# mreB2 Cell shape-determining protein MreB in Clostridioides difficile

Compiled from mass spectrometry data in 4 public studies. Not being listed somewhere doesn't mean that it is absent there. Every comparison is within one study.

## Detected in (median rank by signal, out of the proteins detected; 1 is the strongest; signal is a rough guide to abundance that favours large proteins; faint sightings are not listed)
* cultured cells (Clostridioides difficile with Agathobacter rectalis) — no. 110 of 1700 (1 study)
* cultured cells — no. 140 of 1600 (3 studies, 120 to 150)

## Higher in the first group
* co-culture with Bifidobacterium longum (separated by transwell membrane, 10 h) vs monoculture, in Clostridioides difficile ATCC 9689 cells grown in RCM medium in a transwell bottom chamber: 1.7× (n=4)